# SAOUHSC_00202, DUF488 domain-containing protein, Staphylococcus aureus

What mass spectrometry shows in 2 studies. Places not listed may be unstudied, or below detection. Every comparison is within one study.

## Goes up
- ciprofloxacin-resistant Staphylococcus aureus (strain NCTC 8325 background); A549 cell infection environment vs TSB medium: 2.5x (n=3)
- ciprofloxacin-resistant Staphylococcus aureus (strain NCTC 8325 background) vs ciprofloxacin-sensitive Staphylococcus aureus (strain NCTC 8325 background); ciprofloxacin-resistant vs ciprofloxacin-sensitive strain, both in TSB medium: 1.5x (n=3)
- Staphylococcus aureus NCTC 8325 cultures in stationary growth phase; 3.13 µM I16 vs DMSO, stationary phase: 2.3x (n=3)